# Danio rerio dync1i2a, Dynein, cytoplasmic 1, intermediate chain 2a

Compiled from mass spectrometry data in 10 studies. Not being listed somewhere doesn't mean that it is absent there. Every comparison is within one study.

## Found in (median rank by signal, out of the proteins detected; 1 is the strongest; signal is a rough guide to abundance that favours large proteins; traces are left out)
embryo  #750 of 5700 (2 studies, 550 to 950)
retina  #440 of 1300 (1 study)
endothelial cells  #1300 of 2000 (1 study)
larval trunk  #2500 of 5700 (1 study)
PAC2 cells  #2900 of 6400 (1 study)
larva  #3100 of 6000 (1 study)
liver  #3000 of 5200 (1 study)
ventricle  #3200 of 5000 (1 study)
atrium  #3300 of 5300 (1 study)
sperm  #3300 of 4700 (1 study)